Mus musculus Arf-GAP with GTPase, ANK repeat and PH domain-containing protein 3 (Agap3)

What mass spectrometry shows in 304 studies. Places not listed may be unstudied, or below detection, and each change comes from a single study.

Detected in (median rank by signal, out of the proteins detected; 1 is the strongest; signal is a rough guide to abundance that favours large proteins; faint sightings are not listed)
midbrain — no. 710 of 5100 (1 study)
primary neurons — no. 1100 of 9200 (1 study)
hippocampus — no. 1100 of 4200 (43 studies, middle half 890 to 1400)
forebrain excitatory neurons — no. 1200 of 4700 (1 study)
cerebral cortex — no. 1200 of 4800 (14 studies, middle half 1100 to 1500)
hypothalamus — no. 1300 of 5000 (8 studies, middle half 1200 to 1700)
frontal cortex — no. 1400 of 5400 (2 studies, 1100 to 1700)
corpus callosum — no. 1400 of 5100 (2 studies, 1300 to 1400)
striatum — no. 1400 of 5400 (8 studies, middle half 1200 to 1900)
hippocampal CA pyramidal cell layer — no. 1200 of 3800 (1 study)
cortex — no. 1100 of 3400 (4 studies, 930 to 1400)
brain — no. 1400 of 4700 (44 studies, middle half 1100 to 1900)
prefrontal cortex — no. 1600 of 5600 (4 studies, 1100 to 4300)
cultured hippocampal neurons — no. 1400 of 4400 (1 study)
hippocampal neurons — no. 1800 of 7300 (2 studies, 1700 to 1900)
cerebellum — no. 1600 of 5500 (9 studies, middle half 1400 to 2100)
nucleus accumbens — no. 950 of 1900 (3 studies, 870 to 1200)
MIN6 cells — no. 2000 of 8300 (1 study)
hippocampal graft (Homo sapiens with Mus musculus) — no. 1900 of 7600 (1 study)
cortical neurons — no. 1600 of 5200 (8 studies, middle half 1000 to 2200)
spinal cord — no. 1300 of 3400 (4 studies, 250 to 1800)
thalamus — no. 2200 of 8800 (1 study)
dentate gyrus granule cell layer — no. 1400 of 3700 (1 study)
dentate gyrus — no. 1500 of 3800 (2 studies, 1200 to 1700)
cortical neurons (Mus musculus with West Nile virus) — no. 1700 of 4800 (1 study)
olfactory bulb — no. 1500 of 3600 (3 studies, 1400 to 2100)
tenocytes — no. 2100 of 6200 (1 study)
brainstem — no. 1600 of 3300 (1 study)
Purkinje cells — no. 1400 of 2600 (1 study)
cortico-hippocampal neurons — no. 1700 of 3800 (1 study)
medial prefrontal cortex — no. 1400 of 2400 (1 study)
forebrain — no. 2000 of 4700 (2 studies, 960 to 3000)
mixed forebrain culture — no. 1700 of 3300 (1 study)
retina — no. 2300 of 5400 (6 studies, 1800 to 3400)
neuroblastoma tumor — no. 2900 of 8200 (2 studies, 2300 to 3400)
embryonic cerebral cortex — no. 2500 of 6200 (2 studies, 2200 to 2800)
RAW264.7 cells — no. 2400 of 5700 (2 studies, 2300 to 2600)
cortical cultures (Mus musculus with Human alphaherpesvirus 1) — no. 2100 of 4100 (1 study)
inhibitory forebrain neurons — no. 2000 of 3800 (1 study)
podocytes — no. 2800 of 7400 (1 study)
sciatic nerve — no. 2700 of 6700 (4 studies, 2000 to 3100)
mammary xenograft tumor (Homo sapiens with Mus musculus) — no. 3000 of 8100 (1 study)
ventral tegmental area — no. 1900 of 3200 (1 study)
dorsal root ganglion — no. 3000 of 7900 (3 studies, 2400 to 3000)
neural retina — no. 2700 of 6200 (2 studies, 2000 to 3400)
mIMCD3 cells — no. 2600 of 5400 (1 study)
neocortex — no. 2500 of 5100 (1 study)
right atrium — no. 2600 of 5500 (1 study)
anterior presomitic mesoderm — no. 3100 of 7500 (1 study)
osteoclasts — no. 2100 of 3400 (1 study)
MutuDC cells — no. 3000 of 6400 (1 study)
posterior presomitic mesoderm — no. 3200 of 7400 (1 study)
thoracic aorta — no. 3300 of 7900 (1 study)
colon epithelial cells — no. 2500 of 4700 (1 study)
NIH-3T3 cells — no. 2900 of 6200 (2 studies, 2700 to 3200)
Hepa 1-6 cells — no. 2500 of 4500 (1 study)
glomeruli — no. 3700 of 9700 (1 study)
cortical cultures — no. 2500 of 4200 (1 study)
small intestine — no. 3200 of 6900 (1 study)
somites — no. 3400 of 7500 (1 study)
pancreatic islets — no. 3600 of 8400 (3 studies, 3200 to 4000)
immortalized bone marrow-derived macrophages — no. 3100 of 6300 (1 study)
lung adenocarcinoma cells — no. 2900 of 5500 (1 study)
activated CD4+ T cells — no. 2700 of 4800 (1 study)
lung tumor — no. 2800 of 5000 (2 studies, 2000 to 3600)
kidney — no. 3600 of 8200 (2 studies, 2200 to 5000)
lung — no. 3300 of 6800 (10 studies, middle half 2700 to 3900)
naive CD4+ T cells — no. 2700 of 4500 (1 study)
kidney glomerulus — no. 3700 of 8800 (1 study)
ML-1 cells — no. 3400 of 7000 (1 study)
testis — no. 3900 of 8900 (2 studies, 3700 to 4100)
LM3 cells — no. 3200 of 5800 (1 study)
bone marrow-derived macrophages — no. 3300 of 6300 (6 studies, 2200 to 3800)
left atrium — no. 3100 of 5500 (1 study)
right ventricle — no. 3000 of 5100 (1 study)
NSC-34 cells — no. 3300 of 6300 (1 study)
kidney tubules — no. 3500 of 6600 (1 study)
C2C12 cells — no. 3700 of 7200 (1 study)
nucleus pulposus — no. 2800 of 4300 (1 study)
spinal cord stem cell cultures — no. 3800 of 7700 (1 study)
BMA3.1A7 cells — no. 3300 of 5500 (1 study)
J774A.1 cells — no. 3400 of 5900 (1 study)
Th17 cells — no. 3500 of 6000 (1 study)
spinal cord macrophages — no. 4100 of 8400 (1 study)
MEF cells — no. 3200 of 5100 (1 study)
peritoneal macrophages — no. 3800 of 6800 (1 study)
CD4+ T cells — no. 4000 of 7500 (2 studies, 3700 to 4300)
pancreas — no. 4000 of 7400 (2 studies, 3200 to 4800)
left ventricle — no. 3200 of 4900 (1 study)
embryonic fibroblasts — no. 3900 of 6900 (11 studies, middle half 3200 to 4500)
CD8+ T cells — no. 3800 of 6600 (5 studies, 2600 to 5300)
intestinal organoids — no. 3200 of 4600 (1 study)
hepatoma cells — no. 4400 of 8600 (1 study)
proximal colon — no. 3700 of 5900 (1 study)
MH22a cells — no. 3800 of 6300 (1 study)
colon — no. 4500 of 8800 (3 studies, 2100 to 6700)
fibroblasts — no. 4300 of 7900 (1 study)
cultured microglia — no. 4100 of 7000 (1 study)
IMG microglial cells — no. 4300 of 7700 (2 studies, 4200 to 4400)
spleen — no. 3800 of 6100 (3 studies, 2400 to 4600)
liver sinusoidal endothelial cells — no. 3900 of 6500 (1 study)
BV-2 cells — no. 4400 of 8100 (1 study)
distal colon — no. 3800 of 6000 (1 study)
glomerulus — no. 4000 of 6300 (3 studies, 3300 to 4200)
embryonic stem cells — no. 4000 of 6200 (8 studies, middle half 3300 to 4400)
primary myoblasts — no. 3900 of 6000 (1 study)
muscle stem cells — no. 3900 of 5900 (2 studies, 3200 to 4500)
N9 microglia — no. 4000 of 6300 (1 study)
Th2 cells — no. 4400 of 7200 (1 study)
embryo head — no. 4400 of 7400 (1 study)
brown adipose tissue — no. 4100 of 6300 (2 studies, 2900 to 5400)
head — no. 4000 of 5800 (1 study)
liver — no. 4900 of 8600 (5 studies, 2200 to 5400)
pancreatic cancer cells — no. 4400 of 7100 (1 study)
thymus — no. 4800 of 8000 (1 study)
ileum — no. 4200 of 6100 (1 study)
blood progenitor cells — no. 4900 of 8300 (1 study)
lung fibroblasts — no. 4500 of 7100 (1 study)
spermatogonia — no. 4600 of 7300 (1 study)
visceral adipose tissue — no. 5100 of 8700 (1 study)
subcutaneous adipose tissue — no. 5100 of 8700 (1 study)
ovary — no. 4900 of 7900 (1 study)
cytotoxic T cells — no. 4500 of 6800 (2 studies, 4500 to 4600)
cortical astrocytes — no. 4500 of 6500 (1 study)
brain endothelial cells — no. 4800 of 7200 (1 study)
T cells — no. 4900 of 7400 (1 study)
stomach — no. 5000 of 7400 (2 studies, 4700 to 5300)
microglia — no. 5500 of 8500 (2 studies, 4400 to 6500)

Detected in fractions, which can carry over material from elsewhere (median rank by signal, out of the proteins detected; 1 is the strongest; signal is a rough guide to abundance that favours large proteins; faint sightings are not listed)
hippocampus, cytosol — no. 830 of 7800 (1 study)
frontal cortex, synaptosomes — no. 630 of 3000 (1 study)
cerebral cortex, cytosol — no. 1100 of 8200 (1 study)
hippocampus, P2 membrane fraction — no. 710 of 2900 (1 study)
hippocampus, synaptic membranes — no. 720 of 2900 (1 study)
hippocampus, FACS-sorted mossy fiber synaptosomes — no. 710 of 2400 (1 study)
brain, synaptoneurosomes — no. 1000 of 4300 (1 study)
hippocampus, synaptosomes — no. 1100 of 5000 (3 studies, 1000 to 1200)
prefrontal cortex, synaptic membranes — no. 910 of 3100 (1 study)
cortical neuron neurites, neurites — no. 1100 of 4500 (1 study)
cerebral cortex, synaptosomes — no. 1300 of 6400 (2 studies, 1300 to 1400)
brain, membranes — no. 1300 of 4600 (1 study)
cerebral cortex, synaptoneurosomes — no. 1900 of 8600 (1 study)
striatum, synaptosomes — no. 2100 of 7800 (1 study)

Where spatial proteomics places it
plasma membrane (UniProt gives cytoplasm) — cortical neurons
cytoplasm — liver

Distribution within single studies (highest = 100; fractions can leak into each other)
brain 100, liver 54, kidney 52
brain 100, liver 37, kidney 35
brain 100, lung 27, heart 20, stomach 18, down to kidney 12
dorsal spinal cord 100, sciatic nerve 48, dorsal root ganglion 45, paw skin 14
fractions of neural stem cells: cytosol 100, whole 84, nucleus 46

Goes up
primary B cells from mouse lymph nodes; activated vs naive: 2.9x (n=3)
B cells purified from lymph nodes of adult C57BL/6 mice; anti-CD40 + IL-4 (40 h) vs naive: 2.3x (n=3)
B cells purified from lymph nodes of adult C57BL/6 mice; anti-IgM (40 h) vs naive: 1.7x (n=3)
B cells purified from lymph nodes of adult C57BL/6 mice; anti-IgM + anti-CD40 (40 h) vs naive: 1.8x (n=3)
B cells purified from lymph nodes of adult C57BL/6 mice; anti-IgM + anti-CD40 + IL-4 (40 h) vs naive: 1.9x (n=3)
B cells purified from lymph nodes of adult C57BL/6 mice; anti-IgM + IL-4 (40 h) vs naive: 2.3x (n=3)
mouse embryonic fibroblasts and early iPSC colonies during reprogramming with Yamanaka factors; day 3 vs day 0 of reprogramming, wild-type: 1.9x (n=3)
mouse embryonic fibroblasts and early iPSC colonies during reprogramming with Yamanaka factors; day 3 vs day 0 of reprogramming, CYLD-deficient: 2.1x (n=3)
medium conditioned for 24 h by gonadal white adipose tissue adipocytes from high-fat-diet-fed mice; medium from Atg7 knockout adipocytes vs medium from wild type adipocytes, both on high-fat diet: 1.7x (n=4)
immortalized bone-marrow-derived macrophages from mice; Pam3CSK4 (100 ng/mL, 6 h) vs untreated: 2.2x (n=3)
immortalized bone-marrow-derived macrophages from mice; Pam3CSK4 priming then transfected lipid IVa vs untreated: 2.6x (n=3)
cultured mouse keratinocytes co-cultured with dermal fibroblasts; Foxn1 overexpression vs GFP control, both in hypoxia: 1.6x
neocortex lysate of CD-1 mice; E15.5 vs E14: 2.2x (n=3)
sorted blood reticulocytes of mice; Ube2h conditional knockout (Vav1-Cre) vs wild type: 2x (n=3)
sorted blood reticulocytes of mice; Maea conditional knockout (Vav1-Cre) vs wild type: 1.7x (n=2)
sorted male germ cells from mouse testis; early pachytene vs zygotene spermatocytes: 1.5x (n=3)

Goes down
decellularized extracellular matrix of colon from mice; DSS colitis day 10 vs healthy: 1.6x (n=5)
decellularized extracellular matrix of colon from mice; DSS colitis day 80 vs healthy: 2.6x (n=5)
intestinal epithelial cells isolated from the colon of mice; wild-type Citrobacter rodentium infection vs uninfected: 1.3x (n=2)
mouse embryonic fibroblast (MEF) cells; osmotic stress (sucrose 450 mosm/L, 24 h) vs control medium, both Bpgm knockdown: 2.8x (n=5)

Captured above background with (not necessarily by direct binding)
biotinylated proteins captured from hippocampal CA1 of mice; PSD95-TurboID in stratum oriens vs control TurboID: 2.4x (n=4)
biotinylated proteins captured from hippocampal CA1 of mice; PSD95-TurboID in stratum radiatum vs control TurboID: 3.8x (n=4)
anti-FLAG pull-downs from hippocampus of P150 mice; PSD95-FLAG pull-down vs no-FLAG control: quantified only in P150 hippocampus WT (n=3)
streptavidin pull-downs from medial forebrain bundle of adult mice with APEX2 expressed in dopaminergic neurons; APEX2 labeling vs APEX2-negative control: quantified only in MFB APEX2 (n=4)
streptavidin pull-downs from striatum of adult mice with APEX2 expressed in dopaminergic neurons; APEX2 labeling vs APEX2-negative control: quantified only in Str APEX2 (n=4)

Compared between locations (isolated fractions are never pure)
extracellular vesicles from mouse 4T1 breast cancer cells; MoVes vs large EVs: 3.3x lower (n=3)
Mus musculus; brain capillary fraction vs whole brain lysate: 1.5x lower (n=4)
Mus musculus; isolated brain endothelial cells vs full brain tissue: 11x lower (n=4)
Mus musculus synaptic membranes; cerebellum vs hippocampus, males: 3.6x lower (n=4)
Mus musculus; dorsal spinal cord vs dorsal root ganglia: 2.2x higher (n=6)
Mus musculus; kidney vs brain: 1.9x lower (n=2)
Mus musculus; kidney vs brain: 2.9x lower (n=2)
Mus musculus; liver vs brain: 1.8x lower (n=2)
Mus musculus; liver vs brain: 2.7x lower (n=2)
mouse neural stem cells; nucleus vs whole cell input: 1.8x lower (n=4)
mouse neural stem cells; nucleus vs cytosol: 2.2x lower (n=4)

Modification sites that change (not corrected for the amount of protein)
S478 phosphorylation (Q8VHH5): mouse Ba/F3 pro-B cells expressing JAK2; JAK2 V617F vs wild-type JAK2, both untreated: quantified only in WT untreated (n=4)
S478 phosphorylation (Q8VHH5): cultured hippocampal neurons from mouse embryos (DIV21); high KCl (56 mM, 5 min) vs low KCl (5.6 mM, 5 min): 2.6x lower (n=4)
S478 phosphorylation (Q8VHH5): hippocampus of adult male C57BL/6N mice; pilocarpine-induced status epilepticus vs mock treatment, both 24 h after, diazepam given to both: 2x higher (n=4)
S573 phosphorylation (Q8VHH5): mouse 3T3-L1 adipocytes differentiated in culture; chronic insulin vs untreated, both insulin-stimulated: 1.9x lower (n=4)
S573 phosphorylation (Q8VHH5): mouse 3T3-L1 adipocytes differentiated in culture; dexamethasone vs untreated, both insulin-stimulated: 1.5x lower (n=4)
S573 phosphorylation (Q8VHH5): mouse 3T3-L1 adipocytes differentiated in culture; dexamethasone vs untreated, both unstimulated: 1.6x lower (n=4)
S573 phosphorylation (Q8VHH5): mouse Ba/F3 pro-B cells expressing JAK2; JAK2 V617F vs wild-type JAK2, both untreated: 1.8x lower (n=4)
S573 phosphorylation (Q8VHH5): quiescent primary lung fibroblasts from mice, grown to confluence in culture; 32 °C vs 37 °C, both in 350 mOsm/l medium: 2x higher (n=2)
T359 phosphorylation (Q8VHH5): cultured hippocampal neurons from mouse embryos (DIV21); high KCl (56 mM, 5 min) vs low KCl (5.6 mM, 5 min): 2.5x lower (n=4)
T477 phosphorylation (Q8VHH5): mouse 3T3-L1 adipocytes differentiated in culture; insulin (100 nM, 10 min) vs no insulin, in control cells: 4.6x higher (n=6)
T477 phosphorylation (Q8VHH5): mouse 3T3-L1 adipocytes differentiated in culture; insulin (100 nM, 10 min) vs no insulin, in MPQ-treated cells: 4.2x higher (n=4)
T477 phosphorylation (Q8VHH5): mouse 3T3-L1 adipocytes differentiated in culture; insulin (100 nM, 10 min) vs no insulin, in antimycin A-treated cells: 2.7x higher (n=4)
T477 phosphorylation (Q8VHH5): mouse 3T3-L1 adipocytes differentiated in culture; dexamethasone vs untreated, both insulin-stimulated: 1.8x lower (n=4)
T477 phosphorylation (Q8VHH5): mouse 3T3-L1 adipocytes differentiated in culture; antimycin A vs untreated, both insulin-stimulated: 1.5x lower (n=4)